Fatty-acid-binding protein 3, chloroplastic (FAP3) in Arabidopsis thaliana

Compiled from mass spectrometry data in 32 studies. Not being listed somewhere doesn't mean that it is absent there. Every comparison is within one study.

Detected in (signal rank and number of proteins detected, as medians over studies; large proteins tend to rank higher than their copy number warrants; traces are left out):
- seed	#1200 of 7800 (1 study)
- rosette	#1500 of 3100 (4 studies, 1000 to 2200)
- seedling	#1800 of 4900 (11 studies, middle half 1400 to 2300)
- leaf	#1400 of 3000 (4 studies, 1200 to 2100)
- shoot	#1800 of 4400 (5 studies, 1700 to 2200)
- leaf epidermis	#1900 of 3700 (1 study)
- seedling (Arabidopsis thaliana with Actinacidiphila cocklensis)	#1600 of 2400 (1 study)
- dry seed	#1800 of 2800 (1 study)
- leaf epidermis (Arabidopsis thaliana with Fusarium graminearum)	#2000 of 3600 (1 study)
- whole plant	#2700 of 4900 (3 studies, 1900 to 6200)
- root	#4300 of 7100 (2 studies, 3900 to 4600)

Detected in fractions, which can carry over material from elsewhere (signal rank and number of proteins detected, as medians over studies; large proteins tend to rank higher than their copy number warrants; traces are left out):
- seed, monosomes	#690 of 6300 (1 study)
- seed, polysomes	#1300 of 6400 (1 study)

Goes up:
- Cvi-0 vs Col-0, imbibed seeds, monosomal fraction [seeds of Arabidopsis thaliana accession Cvi-0 vs seeds of Arabidopsis thaliana accession Col-0]: 4.6× (n=3)
- Cvi-0 vs Col-0, imbibed seeds, polysomal fraction [seeds of Arabidopsis thaliana accession Cvi-0 vs seeds of Arabidopsis thaliana accession Col-0]: 6.3× (n=3)
- 24 h white light vs 0 h (etiolated) [whole seedlings of Arabidopsis thaliana Col-0 grown 3 days in the dark]: 1.7× (n=3)
- 72 h white light vs 0 h (etiolated) [whole seedlings of Arabidopsis thaliana Col-0 grown 3 days in the dark]: 2.2× (n=3)
- 96 h white light vs 0 h (etiolated) [whole seedlings of Arabidopsis thaliana Col-0 grown 3 days in the dark]: 2.1× (n=3)

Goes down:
- ciaf1-1 mutant vs wild type Col-0 [leaves of mature rosette of Arabidopsis thaliana]: 1.4× (n=2)
- imbibed (48 h) vs after-ripened seeds, monosomal fraction [seeds of Arabidopsis thaliana accession Col-0]: 4.3× (n=3)
- imbibed (48 h) vs freshly harvested seeds, polysomal fraction [seeds of Arabidopsis thaliana accession Col-0]: 5.5× (n=3)
- imbibed (48 h) vs after-ripened seeds, monosomal fraction [seeds of Arabidopsis thaliana accession Cvi-0]: 2.1× (n=3)
- gun1-101 clpc1 double mutant (20 days) vs wild type (11 days) [seedlings of Arabidopsis thaliana Col-0]: 2× (n=3)
- var1-1 mutant vs wild type, under cold stress at 12 °C [whole Arabidopsis thaliana plants]: 2.4× (n=3)
- nitrogen starvation vs control with nitrogen, in atg5 knockout [Arabidopsis thaliana plants]: 1.7× (n=4)
- nitrogen starvation vs control with nitrogen, in atg7 knockout [Arabidopsis thaliana plants]: 1.7× (n=4)
- nitrogen starvation vs control with nitrogen, in atg8 nine-gene mutant [Arabidopsis thaliana plants]: 1.6× (n=4)